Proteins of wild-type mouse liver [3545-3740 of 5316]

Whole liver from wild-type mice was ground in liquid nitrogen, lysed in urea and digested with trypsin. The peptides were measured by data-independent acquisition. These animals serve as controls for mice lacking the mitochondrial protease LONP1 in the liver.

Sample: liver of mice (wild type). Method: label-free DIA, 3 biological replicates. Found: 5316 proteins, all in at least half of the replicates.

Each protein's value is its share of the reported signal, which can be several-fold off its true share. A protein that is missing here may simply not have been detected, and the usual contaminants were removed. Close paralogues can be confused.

3545. Bin1 [O08539] | 21 ppm
3546. Dalrd3 [Q6PJN8] | 21 ppm
3547. Ppie [Q9QZH3] | 21 ppm
3548. Vti1b [O88384] | 21 ppm
3549. Zc3h4 [Q6ZPZ3] | 21 ppm
3550. Ddx56 [Q9D0R4] | 21 ppm
3551. Znf622 [Q91VY9] | 21 ppm
3552. Luc7l3 [Q5SUF2] | 21 ppm
3553. Rptor [Q8K4Q0] | 21 ppm
3554. Ankrd17 [Q99NH0] | 21 ppm
3555. Dpf2 [Q61103] | 21 ppm
3556. Smarca2 [Q6DIC0] | 21 ppm
3557. Pip4k2c [Q91XU3] | 21 ppm
3558. Cbr3 [Q8K354] | 21 ppm
3559. Smarcd2 [Q99JR8] | 21 ppm
3560. Pecam1 [Q08481] | 21 ppm
3561. Nr1h4 [Q60641] | 21 ppm
3562. Mrpl10 [Q3TBW2] | 21 ppm
3563. Actr10 [Q9QZB7] | 21 ppm
3564. Asah2 [Q9JHE3] | 21 ppm
3565. Tmem43 [Q9DBS1] | 21 ppm
3566. Nek9 [Q8K1R7] | 21 ppm
3567. Mrps18a [Q99N85] | 21 ppm
3568. Nedd4l [Q8CFI0] | 21 ppm
3569. Foxk1 [P42128] | 21 ppm
3570. Rbm26 [Q6NZN0] | 21 ppm
3571. Pam16 [Q9CQV1] | 21 ppm
3572. Atpaf1 [Q811I0] | 21 ppm
3573. Ctsl [P06797] | 21 ppm
3574. Pltp [P55065] | 21 ppm
3575. Msi2 [Q920Q6] | 21 ppm
3576. Pi4kb [Q8BKC8] | 21 ppm
3577. Kansl3 [A2RSY1] | 21 ppm
3578. Khdrbs1 [Q60749] | 21 ppm
3579. Pde2a [Q922S4] | 21 ppm
3580. Iws1 [Q8C1D8] | 21 ppm
3581. Top3b [Q9Z321] | 21 ppm
3582. Brd4 [Q9ESU6] | 21 ppm
3583. Gtf2f2 [Q8R0A0] | 21 ppm
3584. Pip4p1 [Q3TWL2] | 21 ppm
3585. Rxra [P28700] | 21 ppm
3586. Ints14 [Q8R3P6] | 21 ppm
3587. Prmt5 [Q8CIG8] | 21 ppm
3588. Cd302 [Q9DCG2] | 21 ppm
3589. Cebpz [P53569] | 20 ppm
3590. Safb [D3YXK2] | 20 ppm
3591. Srsf6 [Q3TWW8] | 20 ppm
3592. Rcl1 [Q9JJT0] | 20 ppm
3593. Hspa2 [P17156] | 20 ppm
3594. Ddhd2 [Q80Y98] | 20 ppm
3595. Myh11 [O08638] | 20 ppm
3596. Bhmt2 [Q91WS4] | 20 ppm
3597. Prkci [Q62074] | 20 ppm
3598. Stmn1 [P54227] | 20 ppm
3599. Msto1 [Q2YDW2] | 20 ppm
3600. Ttc39b [Q8BYY4] | 20 ppm
3601. Gopc [Q8BH60] | 20 ppm
3602. Dpp9 [Q8BVG4] | 20 ppm
3603. Tmem87a [Q8BXN9] | 20 ppm
3604. Rras2 [P62071] | 20 ppm
3605. Rfc5 [Q9D0F6] | 20 ppm
3606. Ifi211 [P0DOV1] | 20 ppm
3607. Dcun1d1 [Q9QZ73] | 20 ppm
3608. Tmem192 [Q9CXT7] | 20 ppm
3609. Toe1 [Q9D2E2] | 20 ppm
3610. Lifr [P42703] | 20 ppm
3611. Otud6b [Q8K2H2] | 20 ppm
3612. Lrrc41 [Q8K1C9] | 20 ppm
3613. Agpat5 [Q9D1E8] | 20 ppm
3614. Adat1 [Q9JHI2] | 20 ppm
3615. Rbks [Q8R1Q9] | 20 ppm
3616. Vamp7 [P70280] | 20 ppm
3617. Cherp [Q8CGZ0] | 20 ppm
3618. Mindy3 [Q9CV28] | 20 ppm
3619. Qsox1 [Q8BND5] | 20 ppm
3620. Ints6 [Q6PCM2] | 20 ppm
3621. Fbln5 [Q9WVH9] | 20 ppm
3622. Fbln1 [Q08879] | 20 ppm
3623. Mthfd1l [Q3V3R1] | 20 ppm
3624. Cyp2b10 [P12791] | 20 ppm
3625. Dguok [Q9QX60] | 20 ppm
3626. Vps51 [Q3UVL4] | 20 ppm
3627. Rimoc1 [Q8BR90] | 20 ppm
3628. Rbpms2 [Q8VC52] | 20 ppm
3629. Scarb1 [Q61009] | 20 ppm
3630. Usp33 [Q8R5K2] | 20 ppm
3631. Nemf [Q8CCP0] | 20 ppm
3632. Nsd3 [Q6P2L6] | 20 ppm
3633. Ado [Q6PDY2] | 20 ppm
3634. Tbl1x [Q9QXE7] | 20 ppm
3635. Hgfac [Q9R098] | 20 ppm
3636. Eef1akmt1 [Q9CY45] | 20 ppm
3637. Pxdn [Q3UQ28] | 20 ppm
3638. Nadk [P58058] | 20 ppm
3639. Exosc9 [Q9JHI7] | 20 ppm
3640. Tstd3 [Q9D0B5] | 20 ppm
3641. Ube2j1 [Q9JJZ4] | 20 ppm
3642. Wdr33 [Q8K4P0] | 20 ppm
3643. Thyn1 [Q91YJ3] | 20 ppm
3644. Tmprss6 [Q9DBI0] | 20 ppm
3645. Bmp2k [Q91Z96] | 20 ppm
3646. Clptm1l [Q8BXA5] | 20 ppm
3647. Exosc3 [Q7TQK4] | 20 ppm
3648. Ubr2 [Q6WKZ8] | 20 ppm
3649. Ebna1bp2 [Q9D903] | 20 ppm
3650. Slfn5 [Q8CBA2] | 20 ppm
3651. Fuca1 [Q99LJ1] | 20 ppm
3652. Commd10 [Q8JZY2] | 20 ppm
3653. Xab2 [Q9DCD2] | 20 ppm
3654. Acot9 [Q9R0X4] | 20 ppm
3655. Tbce [Q8CIV8] | 19 ppm
3656. Trim21 [Q62191] | 19 ppm
3657. Slco1a4 [Q9EP96] | 19 ppm
3658. Tcof1 [O08784] | 19 ppm
3659. Slc10a5 [Q5PT54] | 19 ppm
3660. Clns1a [Q61189] | 19 ppm
3661. Pla2g15 [Q8VEB4] | 19 ppm
3662. Ints1 [Q6P4S8] | 19 ppm
3663. Smchd1 [Q6P5D8] | 19 ppm
3664. Tbc1d24 [Q3UUG6] | 19 ppm
3665. Atg16l1 [Q8C0J2] | 19 ppm
3666. Dffa [O54786] | 19 ppm
3667. Rrp12 [Q6P5B0] | 19 ppm
3668. Ciao1 [Q99KN2] | 19 ppm
3669. Cwc22 [Q8C5N3] | 19 ppm
3670. Scfd2 [Q8BTY8] | 19 ppm
3671. Wbp2 [P97765] | 19 ppm
3672. Lamtor2 [Q9JHS3] | 19 ppm
3673. Cog5 [Q8C0L8] | 19 ppm
3674. Pomp [Q9CQT5] | 19 ppm
3675. Myorg [Q69ZQ1] | 19 ppm
3676. Rapgef4 [Q9EQZ6] | 19 ppm
3677. Sar1a [P36536] | 19 ppm
3678. Ptpn9 [O35239] | 19 ppm
3679. Otulin [Q3UCV8] | 19 ppm
3680. Nup85 [Q8R480] | 19 ppm
3681. Phax [Q9JJT9] | 19 ppm
3682. Irgq [Q8VIM9] | 19 ppm
3683. Ctnnbl1 [Q9CWL8] | 19 ppm
3684. Rabep2 [Q91WG2] | 19 ppm
3685. Frg1 [P97376] | 19 ppm
3686. Arfgap1 [Q9EPJ9] | 19 ppm
3687. Igfbp4 [P47879] | 19 ppm
3688. Lad1 [P57016] | 19 ppm
3689. Gucy1a1 [Q9ERL9] | 19 ppm
3690. Washc3 [Q9CR27] | 19 ppm
3691. Kif1c [O35071] | 19 ppm
3692. Sugp1 [Q8CH02] | 19 ppm
3693. Crnkl1 [P63154] | 19 ppm
3694. Ttc1 [Q91Z38] | 19 ppm
3695. Rnf19a [P50636] | 19 ppm
3696. Enpp3 [Q6DYE8] | 19 ppm
3697. Cdk9 [Q99J95] | 19 ppm
3698. F10 [O88947] | 19 ppm
3699. Zhx3 [Q8C0Q2] | 19 ppm
3700. Lnpk [Q7TQ95] | 19 ppm
3701. Bcs1l [Q9CZP5] | 19 ppm
3702. Clec3b [P43025] | 19 ppm
3703. Ppp2r1b [Q7TNP2] | 19 ppm
3704. Hook2 [Q7TMK6] | 19 ppm
3705. Tars3 [Q8BLY2] | 19 ppm
3706. Ndst1 [Q3UHN9] | 19 ppm
3707. Dnaaf5 [B9EJR8] | 19 ppm
3708. Fastkd5 [Q7TMV3] | 19 ppm
3709. Celf1 [P28659] | 19 ppm
3710. Agrn [A2ASQ1] | 19 ppm
3711. Xaf1 [Q5NBU8] | 19 ppm
3712. Vma22 [Q8VE99] | 19 ppm
3713. Pyroxd2 [Q3U4I7] | 19 ppm
3714. Cpeb2 [Q812E0] | 19 ppm
3715. Spg11 [Q3UHA3] | 19 ppm
3716. Shroom1 [Q5SX79] | 19 ppm
3717. Iqsec1 [Q8R0S2] | 19 ppm
3718. Arid1a [A2BH40] | 19 ppm
3719. Slc44a1 [Q6X893] | 19 ppm
3720. Atpaf2 [Q91YY4] | 19 ppm
3721. Ythdf1 [P59326] | 19 ppm
3722. Mark2 [Q05512] | 19 ppm
3723. Zw10 [O54692] | 19 ppm
3724. TCAIM [Q66JZ4] | 19 ppm
3725. Pld3 [O35405] | 19 ppm
3726. Septin4 [P28661] | 19 ppm
3727. Brk1 [Q91VR8] | 19 ppm
3728. Cdc34 [Q8CFI2] | 19 ppm
3729. Use1 [Q9CQ56] | 19 ppm
3730. Agfg2 [Q80WC7] | 19 ppm
3731. Lsg1 [Q3UM18] | 19 ppm
3732. Amy2a5 [P00688] | 19 ppm
3733. Znf598 [Q80YR4] | 19 ppm
3734. Ptcd2 [Q8R3K3] | 19 ppm
3735. Ylpm1 [Q9R0I7] | 19 ppm
3736. Hs1bp3 [Q3TC93] | 19 ppm
3737. Parp10 [Q8CIE4] | 18 ppm
3738. Dnajc25 [A2ALW5] | 18 ppm
3739. Siglec1 [Q62230] | 18 ppm
3740. Pla2g6 [P97819] | 18 ppm